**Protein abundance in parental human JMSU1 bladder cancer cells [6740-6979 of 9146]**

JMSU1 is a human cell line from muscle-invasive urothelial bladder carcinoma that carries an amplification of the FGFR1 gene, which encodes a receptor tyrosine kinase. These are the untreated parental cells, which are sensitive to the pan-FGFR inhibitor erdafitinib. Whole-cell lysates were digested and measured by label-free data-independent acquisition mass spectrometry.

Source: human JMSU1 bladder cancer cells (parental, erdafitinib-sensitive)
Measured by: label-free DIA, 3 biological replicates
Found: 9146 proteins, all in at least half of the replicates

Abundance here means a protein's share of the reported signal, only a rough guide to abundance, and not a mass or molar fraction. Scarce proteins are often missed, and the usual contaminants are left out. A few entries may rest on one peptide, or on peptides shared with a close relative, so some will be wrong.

rank,gene_name,name,amount (ppm),seen_in
6740,GPATCH2,G patch domain-containing protein 2,28,3/3
6741,MAST3,Microtubule-associated serine/threonine-protein kinase 3,28,3/3
6742,NAALAD2,N-acetylated-alpha-linked acidic dipeptidase 2,28,2/3
6743,ZFP1,Zinc finger protein 1 homolog,28,2/3
6744,ABHD6,Monoacylglycerol lipase ABHD6,28,3/3
6745,NECTIN2,Nectin-2,28,3/3
6746,ATXN7L3B,Ataxin-7-like protein 3B,28,3/3
6747,DCLRE1A,DNA cross-link repair 1A protein,28,3/3
6748,GGA3,ADP-ribosylation factor-binding protein GGA3,28,3/3
6749,ULK3,Serine/threonine-protein kinase ULK3,28,3/3
6750,GTF2A1,Transcription initiation factor IIA subunit 1,28,3/3
6751,VGLL3,Transcription cofactor vestigial-like protein 3,28,3/3
6752,HUS1,Checkpoint protein HUS1,28,3/3
6753,IFT25,Intraflagellar transport protein 25 homolog,28,3/3
6754,ARL14EP,ARL14 effector protein,28,3/3
6755,MTRF1,"Peptide chain release factor 1, mitochondrial",28,3/3
6756,MRPL20,Large ribosomal subunit protein bL20m,28,3/3
6757,VPS37A,Vacuolar protein sorting-associated protein 37A,28,3/3
6758,MIGA2,Mitoguardin 2,28,3/3
6759,VPS39,Vam6/Vps39-like protein,28,3/3
6760,INSYN2B,Protein INSYN2B,28,3/3
6761,CES2,Cocaine esterase,28,3/3
6762,HSP90AA2P,Heat shock protein HSP 90-alpha A2,28,3/3
6763,RCOR2,REST corepressor 2,28,3/3
6764,OSTF1,Osteoclast-stimulating factor 1,28,3/3
6765,ARL2BP,ADP-ribosylation factor-like protein 2-binding protein,28,3/3
6766,RASSF5,Ras association domain-containing protein 5,28,3/3
6767,ZMAT2,Zinc finger matrin-type protein 2,28,3/3
6768,NUP58,Nucleoporin p58/p45,28,3/3
6769,TWIST1/TWIST2,Twist-related protein 1,28,3/3
6770,SERAC1,Protein SERAC1,28,3/3
6771,FNIP2,Folliculin-interacting protein 2,28,3/3
6772,NAF1,H/ACA ribonucleoprotein complex non-core subunit NAF1,28,3/3
6773,PTCD3,Small ribosomal subunit protein mS39,28,3/3
6774,DIS3L,DIS3-like exonuclease 1,28,3/3
6775,BTD,Biotinidase,28,3/3
6776,E2F6,Transcription factor E2F6,28,3/3
6777,CLIP4,CAP-Gly domain-containing linker protein 4,28,3/3
6778,GRWD1,Glutamate-rich WD repeat-containing protein 1,28,3/3
6779,ITFG1,T-cell immunomodulatory protein,28,3/3
6780,FRMD5,FERM domain-containing protein 5,28,3/3
6781,RAB2B,Ras-related protein Rab-2B,28,3/3
6782,WDTC1,WD and tetratricopeptide repeats protein 1,28,3/3
6783,AHI1,Jouberin,28,3/3
6784,SLC25A15,Mitochondrial ornithine transporter 1,28,3/3
6785,ARHGAP19,Rho GTPase-activating protein 19,28,3/3
6786,NLRP1,"NACHT, LRR and PYD domains-containing protein 1",28,3/3
6787,SULT1A3/SULT1A4,Sulfotransferase 1A3,28,3/3
6788,BTN3A1,Butyrophilin subfamily 3 member A1,28,3/3
6789,CHCHD2,Coiled-coil-helix-coiled-coil-helix domain-containing protein 2,28,3/3
6790,EMC2,ER membrane protein complex subunit 2,28,3/3
6791,SELENOS,Selenoprotein S,28,3/3
6792,MT2A,Metallothionein-2,28,3/3
6793,SGMS2,Phosphatidylcholine:ceramide cholinephosphotransferase 2,28,3/3
6794,SNX17,Sorting nexin-17,27,3/3
6795,R3HCC1,R3H and coiled-coil domain-containing protein 1,27,3/3
6796,BBS1,BBSome complex member BBS1,27,3/3
6797,SLC38A2,Sodium-coupled neutral amino acid symporter 2,27,3/3
6798,CTHRC1,Collagen triple helix repeat-containing protein 1,27,3/3
6799,TAF12,Transcription initiation factor TFIID subunit 12,27,3/3
6800,MCL1,Induced myeloid leukemia cell differentiation protein Mcl-1,27,3/3
6801,DTD2,D-aminoacyl-tRNA deacylase 2,27,2/3
6802,CENPQ,Centromere protein Q,27,3/3
6803,GALC,Galactocerebrosidase,27,3/3
6804,REPIN1,DNA-binding protein REPIN1,27,3/3
6805,MED28,Mediator of RNA polymerase II transcription subunit 28,27,3/3
6806,ZCCHC9,Zinc finger CCHC domain-containing protein 9,27,3/3
6807,TXNIP,Thioredoxin-interacting protein,27,3/3
6808,JOSD1,Josephin-1,27,3/3
6809,ITPR2,"Inositol 1,4,5-trisphosphate-gated calcium channel ITPR2",27,3/3
6810,OSTM1,Osteopetrosis-associated transmembrane protein 1,27,3/3
6811,MBD1,Methyl-CpG-binding domain protein 1,27,3/3
6812,TEN1,CST complex subunit TEN1,27,3/3
6813,FUT4,"Alpha-(1,3)-fucosyltransferase 4",27,3/3
6814,SULT1E1,Sulfotransferase 1E1,27,2/3
6815,TMEM245,Transmembrane protein 245,27,3/3
6816,TAF13,Transcription initiation factor TFIID subunit 13,27,3/3
6817,TDRD7,Tudor domain-containing protein 7,27,3/3
6818,HOXC4,Homeobox protein Hox-C4,27,3/3
6819,MMTAG2,Multiple myeloma tumor-associated protein 2,27,3/3
6820,ZBTB24,Zinc finger and BTB domain-containing protein 24,27,3/3
6821,CDC23,Cell division cycle protein 23 homolog,27,3/3
6822,IDS,Iduronate 2-sulfatase,27,3/3
6823,GEN1,Flap endonuclease GEN homolog 1,27,3/3
6824,SAMD4A,Protein Smaug homolog 1,27,3/3
6825,LRP10,Low-density lipoprotein receptor-related protein 10,27,3/3
6826,NARF,Nuclear prelamin A recognition factor,27,3/3
6827,ATP5MJ,"ATP synthase F(0) complex subunit j, mitochondrial",27,3/3
6828,MAP3K6,Mitogen-activated protein kinase kinase kinase 6,27,3/3
6829,NUDT9,"ADP-ribose pyrophosphatase, mitochondrial",27,3/3
6830,WDR89,WD repeat-containing protein 89,27,3/3
6831,PDCD2,Programmed cell death protein 2,27,3/3
6832,LIN7C,Protein lin-7 homolog C,27,3/3
6833,NABP2,SOSS complex subunit B1,27,3/3
6834,TRAF3IP2,E3 ubiquitin ligase TRAF3IP2,27,3/3
6835,UVSSA,UV-stimulated scaffold protein A,27,3/3
6836,SBF2,Myotubularin-related protein 13,27,3/3
6837,GPR176,G-protein coupled receptor 176,27,3/3
6838,SENP3,Sentrin-specific protease 3,27,3/3
6839,SBNO2,Protein strawberry notch homolog 2,27,3/3
6840,MAU2,MAU2 chromatid cohesion factor homolog,27,3/3
6841,DYNLL1/DYNLL2,"Dynein light chain 1, cytoplasmic",27,3/3
6842,CACUL1,CDK2-associated and cullin domain-containing protein 1,27,3/3
6843,FAM210A,Protein FAM210A,27,3/3
6844,LOX,Protein-lysine 6-oxidase,27,3/3
6845,YAE1,Protein YAE1 homolog,27,3/3
6846,UBOX5,RING finger protein 37,27,3/3
6847,B3GNT9,"UDP-GlcNAc:betaGal beta-1,3-N-acetylglucosaminyltransferase 9",27,3/3
6848,ABCB6,ATP-binding cassette sub-family B member 6,27,3/3
6849,DGCR8,Microprocessor complex subunit DGCR8,27,3/3
6850,ATAT1,Alpha-tubulin N-acetyltransferase 1,27,3/3
6851,DENND5A,DENN domain-containing protein 5A,27,3/3
6852,SDF2,Stromal cell-derived factor 2,27,3/3
6853,GLI3,Transcriptional activator GLI3,27,3/3
6854,SERPINF1,Pigment epithelium-derived factor,27,3/3
6855,FEM1A,Protein fem-1 homolog A,27,3/3
6856,PPP4R2,Serine/threonine-protein phosphatase 4 regulatory subunit 2,27,3/3
6857,AZI2,5-azacytidine-induced protein 2,27,3/3
6858,CACNA1A,Voltage-dependent P/Q-type calcium channel subunit alpha-1A,27,3/3
6859,AKAP8L,A-kinase anchor protein 8-like,27,3/3
6860,STRIP2,Striatin-interacting protein 2,27,3/3
6861,MRPS12,Small ribosomal subunit protein uS12m,27,3/3
6862,MBNL1,Muscleblind-like protein 1,27,3/3
6863,UBE2Q2,Ubiquitin-conjugating enzyme E2 Q2,27,3/3
6864,PLEKHG3,Pleckstrin homology domain-containing family G member 3,27,3/3
6865,FAHD1,"Oxaloacetate tautomerase FAHD1, mitochondrial",27,3/3
6866,HIVEP2,Transcription factor HIVEP2,27,3/3
6867,RUSC2,AP-4 complex accessory subunit RUSC2,27,3/3
6868,TTC21B,Tetratricopeptide repeat protein 21B,27,3/3
6869,AMD1,S-adenosylmethionine decarboxylase proenzyme,27,3/3
6870,DOCK4,Dedicator of cytokinesis protein 4,27,3/3
6871,TMEM11,"Transmembrane protein 11, mitochondrial",27,3/3
6872,DCUN1D4,DCN1-like protein 4,27,3/3
6873,MSANTD7,Myb/SANT-like DNA-binding domain-containing protein 7,27,3/3
6874,ZCCHC17,Zinc finger CCHC domain-containing protein 17,27,3/3
6875,CDKN1B,Cyclin-dependent kinase inhibitor 1B,27,3/3
6876,PTCD2,"Pentatricopeptide repeat-containing protein 2, mitochondrial",27,2/3
6877,DMAC2L,"ATP synthase subunit s, mitochondrial",27,3/3
6878,DPF2,Zinc finger protein ubi-d4,27,3/3
6879,SPOP,Speckle-type POZ protein,26,3/3
6880,FAM216A,Protein FAM216A,26,3/3
6881,ENPP4,Bis(5'-adenosyl)-triphosphatase ENPP4,26,3/3
6882,GEMIN2,Gem-associated protein 2,26,3/3
6883,ISG15,Ubiquitin-like protein ISG15,26,3/3
6884,MRRF,"Ribosome-recycling factor, mitochondrial",26,3/3
6885,LRP5,Low-density lipoprotein receptor-related protein 5,26,3/3
6886,NDUFS8,"NADH dehydrogenase [ubiquinone] iron-sulfur protein 8, mitochondrial",26,3/3
6887,NFKBIE,NF-kappa-B inhibitor epsilon,26,3/3
6888,ZNF512B,Zinc finger protein 512B,26,3/3
6889,LIN7A,Protein lin-7 homolog A,26,3/3
6890,POLI,DNA polymerase iota,26,3/3
6891,SLC25A35,Solute carrier family 25 member 35,26,3/3
6892,RGS10,Regulator of G-protein signaling 10,26,3/3
6893,SLC37A4,Glucose-6-phosphate exchanger SLC37A4,26,3/3
6894,SPIDR,DNA repair-scaffolding protein,26,3/3
6895,D2HGDH,"D-2-hydroxyglutarate dehydrogenase, mitochondrial",26,3/3
6896,MAML1,Mastermind-like protein 1,26,3/3
6897,GPSM1,G-protein-signaling modulator 1,26,3/3
6898,FANCB,Fanconi anemia group B protein,26,3/3
6899,SARAF,Store-operated calcium entry-associated regulatory factor,26,3/3
6900,RNF19A,E3 ubiquitin-protein ligase RNF19A,26,3/3
6901,NBR1,Next to BRCA1 gene 1 protein,26,3/3
6902,FOXM1,Forkhead box protein M1,26,3/3
6903,MBTPS1,Membrane-bound transcription factor site-1 protease,26,3/3
6904,PLCE1,"1-phosphatidylinositol 4,5-bisphosphate phosphodiesterase epsilon-1",26,3/3
6905,EFEMP2,EGF-containing fibulin-like extracellular matrix protein 2,26,3/3
6906,POLQ,DNA polymerase theta,26,3/3
6907,WASHC3,WASH complex subunit 3,26,3/3
6908,ZNF239,Zinc finger protein 239,26,3/3
6909,SIAH2,E3 ubiquitin-protein ligase SIAH2,26,3/3
6910,CTH,Cystathionine gamma-lyase,26,3/3
6911,ZC3H8,Zinc finger CCCH domain-containing protein 8,26,3/3
6912,USPL1,SUMO-specific isopeptidase USPL1,26,3/3
6913,BRME1,Break repair meiotic recombinase recruitment factor 1,26,3/3
6914,EPHB2,Ephrin type-B receptor 2,26,3/3
6915,KAT5,Histone acetyltransferase KAT5,26,3/3
6916,TMCO1,Calcium load-activated calcium channel,26,3/3
6917,FTSJ1,tRNA (cytidine(32)/guanosine(34)-2'-O)-methyltransferase,26,3/3
6918,TSC22D1,TSC22 domain family protein 1,26,3/3
6919,YY1AP1,YY1-associated protein 1,26,3/3
6920,ANKIB1,Ankyrin repeat and IBR domain-containing protein 1,26,3/3
6921,SERGEF,Secretion-regulating guanine nucleotide exchange factor,26,3/3
6922,LACTB,"Serine beta-lactamase-like protein LACTB, mitochondrial",26,3/3
6923,CIPC,CLOCK-interacting pacemaker,26,3/3
6924,CKS1B,Cyclin-dependent kinases regulatory subunit 1,26,3/3
6925,CNPY4,Protein canopy homolog 4,26,3/3
6926,GKAP1,G kinase-anchoring protein 1,26,3/3
6927,RBIS,Ribosomal biogenesis factor,26,3/3
6928,CUL9,Cullin-9,26,3/3
6929,SHFL,Shiftless antiviral inhibitor of ribosomal frameshifting protein,26,3/3
6930,IL31RA,Interleukin-31 receptor subunit alpha,26,3/3
6931,TERF1,Telomeric repeat-binding factor 1,26,3/3
6932,CTDSP1,Carboxy-terminal domain RNA polymerase II polypeptide A small phosphatase 1,26,3/3
6933,CCDC138,Coiled-coil domain-containing protein 138,26,3/3
6934,DHRS3,Short-chain dehydrogenase/reductase 3,26,3/3
6935,ITPK1,Inositol-tetrakisphosphate 1-kinase,26,3/3
6936,LMBRD2,G-protein coupled receptor-associated protein LMBRD2,26,3/3
6937,ACOT4,Peroxisomal succinyl-coenzyme A thioesterase,26,3/3
6938,PANX1,Pannexin-1,26,3/3
6939,ANKRD13D,Ankyrin repeat domain-containing protein 13D,26,3/3
6940,NPC1,NPC intracellular cholesterol transporter 1,26,3/3
6941,ZFP90,Zinc finger protein 90 homolog,26,3/3
6942,AP3M1,AP-3 complex subunit mu-1,26,3/3
6943,LAGE3,EKC/KEOPS complex subunit LAGE3,26,3/3
6944,RAB3B,Ras-related protein Rab-3B,26,3/3
6945,WDSUB1,"WD repeat, SAM and U-box domain-containing protein 1",26,3/3
6946,ITGA2,Integrin alpha-2,26,3/3
6947,ZNF628,Zinc finger protein 628,26,3/3
6948,TKFC,Triokinase/FMN cyclase,26,3/3
6949,SMAD5,Mothers against decapentaplegic homolog 5,26,3/3
6950,TMEM39A,Transmembrane protein 39A,26,3/3
6951,MCFD2,Multiple coagulation factor deficiency protein 2,26,3/3
6952,IL10RB,Interleukin-10 receptor subunit beta,25,3/3
6953,ZNF277,Zinc finger protein 277,25,3/3
6954,UAP1L1,UDP-N-acetylhexosamine pyrophosphorylase-like protein 1,25,3/3
6955,GEMIN8,Gem-associated protein 8,25,3/3
6956,ZNF692,Zinc finger protein 692,25,3/3
6957,PATZ1,"POZ-, AT hook-, and zinc finger-containing protein 1",25,3/3
6958,SGCE,Epsilon-sarcoglycan,25,3/3
6959,ZNF561,Zinc finger protein 561,25,3/3
6960,GFOD1,Glucose-fructose oxidoreductase domain-containing protein 1,25,3/3
6961,KIAA0586,Protein TALPID3,25,3/3
6962,NOMO1,BOS complex subunit NOMO1,25,3/3
6963,ME3,"NADP-dependent malic enzyme, mitochondrial",25,3/3
6964,ENPP1,Ectonucleotide pyrophosphatase/phosphodiesterase family member 1,25,3/3
6965,STK35,Serine/threonine-protein kinase 35,25,3/3
6966,PSD3,PH and SEC7 domain-containing protein 3,25,3/3
6967,SCO1,"Protein SCO1 homolog, mitochondrial",25,3/3
6968,RPS6KB2,Ribosomal protein S6 kinase beta-2,25,3/3
6969,PTX3,Pentraxin-related protein PTX3,25,3/3
6970,LCOR,Ligand-dependent corepressor,25,3/3
6971,CFAP410,Cilia- and flagella-associated protein 410,25,3/3
6972,SLC25A26,Mitochondrial S-adenosylmethionine carrier protein,25,3/3
6973,ANGEL1,Protein angel homolog 1,25,3/3
6974,MANBA,Beta-mannosidase,25,3/3
6975,RASSF7,Ras association domain-containing protein 7,25,3/3
6976,ENY2,Transcription and mRNA export factor ENY2,25,3/3
6977,MCTS2,Malignant T-cell-amplified sequence 2,25,3/3
6978,ABHD17A,Alpha/beta hydrolase domain-containing protein 17A,25,2/3
6979,ZNF672,Zinc finger protein 672,25,3/3